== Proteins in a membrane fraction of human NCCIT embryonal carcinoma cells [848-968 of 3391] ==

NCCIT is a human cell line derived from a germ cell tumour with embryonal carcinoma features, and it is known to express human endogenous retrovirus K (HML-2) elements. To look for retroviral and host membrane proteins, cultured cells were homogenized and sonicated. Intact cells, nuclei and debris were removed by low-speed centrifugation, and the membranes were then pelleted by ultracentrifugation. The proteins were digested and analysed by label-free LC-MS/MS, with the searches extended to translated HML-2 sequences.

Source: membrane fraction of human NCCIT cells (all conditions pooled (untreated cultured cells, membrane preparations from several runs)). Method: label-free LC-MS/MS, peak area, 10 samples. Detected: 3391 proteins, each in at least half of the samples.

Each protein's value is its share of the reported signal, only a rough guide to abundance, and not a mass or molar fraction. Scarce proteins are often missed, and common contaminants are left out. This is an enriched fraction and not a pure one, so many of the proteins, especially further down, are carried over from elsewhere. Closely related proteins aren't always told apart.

Symbol,Protein id,Protein name,Abundance (ppm),Seen in
HSPA4,P34932,Heat shock 70 kDa protein 4,160,10/10
NNT,Q13423,"NAD(P) transhydrogenase, mitochondrial",160,10/10
EEF1E1,O43324,Eukaryotic translation elongation factor 1 epsilon-1,160,9/10
FYN,P06241,Tyrosine-protein kinase Fyn,160,10/10
ARPC4,P59998,Actin-related protein 2/3 complex subunit 4,160,10/10
DDX6,P26196,Probable ATP-dependent RNA helicase DDX6,160,10/10
CDK4,P11802,Cyclin-dependent kinase 4,160,8/10
CERS2,Q96G23,Ceramide synthase 2,160,8/10
MBOAT7,Q96N66,Membrane-bound acylglycerophosphatidylinositol O-acyltransferase MBOAT7,160,10/10
MCM5,P33992,DNA replication licensing factor MCM5,160,10/10
COA3,Q9Y2R0,"Cytochrome c oxidase assembly factor 3 homolog, mitochondrial",160,8/10
CLIC1,O00299,Chloride intracellular channel protein 1,160,9/10
ATP6V1G1,O75348,V-type proton ATPase subunit G 1,160,10/10
TM9SF4,Q92544,Transmembrane 9 superfamily member 4,160,10/10
MSH2,P43246,DNA mismatch repair protein Msh2,160,10/10
CLINT1,Q14677,Clathrin interactor 1,160,10/10
RER1,O15258,Protein RER1,160,9/10
WARS1,P23381,"Tryptophan--tRNA ligase, cytoplasmic",160,10/10
ARF4,P18085,ADP-ribosylation factor 4,160,10/10
SRSF10,O75494,Serine/arginine-rich splicing factor 10,160,8/10
HK2,P52789,Hexokinase-2,160,10/10
RHOT2,Q8IXI1,Mitochondrial Rho GTPase 2,160,10/10
L1RE1,Q9UN81,LINE-1 retrotransposable element ORF1 protein,160,8/10
RTRAF,Q9Y224,"RNA transcription, translation and transport factor protein",160,10/10
TRMT10C,Q7L0Y3,tRNA methyltransferase 10 homolog C,160,10/10
ATL3,Q6DD88,Atlastin-3,160,10/10
SACM1L,Q9NTJ5,Phosphatidylinositol-3-phosphatase SAC1,160,9/10
CKAP4,Q07065,Cytoskeleton-associated protein 4,160,10/10
CCNB1,P14635,G2/mitotic-specific cyclin-B1,150,8/10
NDUFB5,O43674,"NADH dehydrogenase [ubiquinone] 1 beta subcomplex subunit 5, mitochondrial",150,10/10
AHCY,P23526,Adenosylhomocysteinase,150,10/10
NUCB1,Q02818,Nucleobindin-1,150,6/10
TRIM71,Q2Q1W2,E3 ubiquitin-protein ligase TRIM71,150,8/10
FGFR1,P11362,Fibroblast growth factor receptor 1,150,10/10
DBT,P11182,"Lipoamide acyltransferase component of branched-chain alpha-keto acid dehydrogenase complex, mitochondrial",150,10/10
UBE2I,P63279,SUMO-conjugating enzyme UBC9,150,10/10
IARS1,P41252,"Isoleucine--tRNA ligase, cytoplasmic",150,9/10
PAK2,Q13177,Serine/threonine-protein kinase PAK 2,150,10/10
IARS2,Q9NSE4,"Isoleucine--tRNA ligase, mitochondrial",150,9/10
ADAM10,O14672,Disintegrin and metalloproteinase domain-containing protein 10,150,10/10
CHD4,Q14839,Chromodomain-helicase-DNA-binding protein 4,150,8/10
SEC11A,P67812,Signal peptidase complex catalytic subunit SEC11A,150,10/10
TMEM33,P57088,Transmembrane protein 33,150,10/10
SBDS,Q9Y3A5,Ribosome maturation protein SBDS,150,10/10
ARID3B,Q8IVW6,AT-rich interactive domain-containing protein 3B,150,8/10
HMGA2,P52926,High mobility group protein HMGI-C,150,10/10
LAMP2,P13473,Lysosome-associated membrane glycoprotein 2,150,10/10
CDK1,P06493,Cyclin-dependent kinase 1,150,10/10
XRN2,Q9H0D6,5'-3' exoribonuclease 2,150,7/10
RARS1,P54136,"Arginine--tRNA ligase, cytoplasmic",150,10/10
FUBP1,Q96AE4,Far upstream element-binding protein 1,150,7/10
CNN3,Q15417,Calponin-3,150,9/10
YES1,P07947,Tyrosine-protein kinase Yes,150,10/10
ATIC,P31939,Bifunctional purine biosynthesis protein ATIC,150,10/10
ACOT7,O00154,Cytosolic acyl coenzyme A thioester hydrolase,150,9/10
SELENOF,O60613,Selenoprotein F,150,10/10
AP2S1,P53680,AP-2 complex subunit sigma,150,9/10
HNRNPH3,P31942,Heterogeneous nuclear ribonucleoprotein H3,150,7/10
SF3B2,Q13435,Splicing factor 3B subunit 2,150,8/10
RBPMS2,Q6ZRY4,RNA-binding protein with multiple splicing 2,150,8/10
ARL8A,Q96BM9,ADP-ribosylation factor-like protein 8A,150,10/10
TMEM43,Q9BTV4,Transmembrane protein 43,150,10/10
CDK12,Q9NYV4,Cyclin-dependent kinase 12,150,10/10
NDUFS7,O75251,"NADH dehydrogenase [ubiquinone] iron-sulfur protein 7, mitochondrial",150,10/10
RAE1,P78406,mRNA export factor RAE1,150,10/10
CDH2,P19022,Cadherin-2,150,10/10
LCK,P06239,Tyrosine-protein kinase Lck,150,10/10
POU5F1,Q01860,"POU domain, class 5, transcription factor 1",150,8/10
NPTN,Q9Y639,Neuroplastin,150,10/10
TSFM,P43897,"Elongation factor Ts, mitochondrial",150,10/10
NOC2L,Q9Y3T9,Nucleolar complex protein 2 homolog,150,8/10
SOD2,P04179,"Superoxide dismutase [Mn], mitochondrial",150,6/10
NDUFC2,O95298,NADH dehydrogenase [ubiquinone] 1 subunit C2,150,10/10
SLC35A4,L0R6Q1,SLC35A4 upstream open reading frame protein,150,10/10
S100A11,P31949,Protein S100-A11,150,7/10
KPNA5,O15131,Importin subunit alpha-6,150,9/10
KTN1,Q86UP2,Kinectin,150,10/10
PCMT1,P22061,Protein-L-isoaspartate(D-aspartate) O-methyltransferase,150,10/10
MRPL47,Q9HD33,Large ribosomal subunit protein uL29m,150,10/10
RBM39,Q14498,RNA-binding protein 39,150,9/10
GCN1,Q92616,Stalled ribosome sensor GCN1,150,10/10
CELF1,Q92879,CUGBP Elav-like family member 1,150,7/10
TIMM8A,O60220,Mitochondrial import inner membrane translocase subunit Tim8 A,140,9/10
NDUFV2,P19404,"NADH dehydrogenase [ubiquinone] flavoprotein 2, mitochondrial",140,9/10
ALDH1A2,O94788,Retinal dehydrogenase 2,140,8/10
EMC7,Q9NPA0,Endoplasmic reticulum membrane protein complex subunit 7,140,10/10
TBRG4,Q969Z0,FAST kinase domain-containing protein 4,140,10/10
MTHFD2,P13995,"Bifunctional methylenetetrahydrofolate dehydrogenase/cyclohydrolase, mitochondrial",140,10/10
TAF15,Q92804,TATA-binding protein-associated factor 2N,140,10/10
NDC1,Q9BTX1,Nucleoporin NDC1,140,10/10
MRPL50,Q8N5N7,Large ribosomal subunit protein mL50,140,8/10
CLDN6,P56747,Claudin-6,140,7/10
RAB21,Q9UL25,Ras-related protein Rab-21,140,10/10
EIF3E,P60228,Eukaryotic translation initiation factor 3 subunit E,140,8/10
MAGED2,Q9UNF1,Melanoma-associated antigen D2,140,10/10
CNN2,Q99439,Calponin-2,140,10/10
METAP2,P50579,Methionine aminopeptidase 2,140,10/10
HCFC1,P51610,Host cell factor 1,140,8/10
ABCD3,P28288,ATP-binding cassette sub-family D member 3,140,10/10
CDK17,Q00537,Cyclin-dependent kinase 17,140,8/10
UQCRQ,O14949,Cytochrome b-c1 complex subunit 8,140,10/10
EIF3C,Q99613,Eukaryotic translation initiation factor 3 subunit C,140,10/10
RANBP2,P49792,E3 SUMO-protein ligase RanBP2,140,10/10
SMC3,Q9UQE7,Structural maintenance of chromosomes protein 3,140,10/10
STT3A,P46977,Dolichyl-diphosphooligosaccharide--protein glycosyltransferase subunit STT3A,140,10/10
MCTS1,Q9ULC4,Malignant T-cell-amplified sequence 1,140,10/10
RBBP7,Q16576,Histone-binding protein RBBP7,140,8/10
GFPT1,Q06210,Glutamine--fructose-6-phosphate aminotransferase [isomerizing] 1,140,10/10
PRPS2,P11908,Ribose-phosphate pyrophosphokinase 2,140,10/10
PMPCA,Q10713,Mitochondrial-processing peptidase subunit alpha,140,9/10
CDK9,P50750,Cyclin-dependent kinase 9,140,8/10
MRPL11,Q9Y3B7,Large ribosomal subunit protein uL11m,140,10/10
UBE2V2,Q15819,Ubiquitin-conjugating enzyme E2 variant 2,140,7/10
ALDH7A1,P49419,Alpha-aminoadipic semialdehyde dehydrogenase,140,10/10
KPNA1,P52294,Importin subunit alpha-5,140,9/10
BAZ1B,Q9UIG0,Tyrosine-protein kinase BAZ1B,140,8/10
FUBP3,Q96I24,Far upstream element-binding protein 3,140,7/10
BUB3,O43684,Mitotic checkpoint protein BUB3,140,10/10
MYO1A,Q9UBC5,Unconventional myosin-Ia,140,10/10
MGST3,O14880,"Glutathione S-transferase 3, mitochondrial",140,10/10
NDUFA7,O95182,NADH dehydrogenase [ubiquinone] 1 alpha subcomplex subunit 7,140,10/10